Tb927.9.7720 – predicted tetratricopeptide repeat protein in Trypanosoma brucei

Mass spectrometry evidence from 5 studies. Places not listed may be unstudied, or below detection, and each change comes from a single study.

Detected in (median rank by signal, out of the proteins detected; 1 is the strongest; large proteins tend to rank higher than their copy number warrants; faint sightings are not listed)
bloodstream form  no. 370 of 3900 (1 study)
cultured cells  no. 510 of 3700 (4 studies, 320 to 780)

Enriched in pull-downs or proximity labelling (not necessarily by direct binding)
streptavidin pull-downs from Trypanosoma brucei bloodstream forms | CARP3-BirA* proximity labelling vs control | 8× (n=3)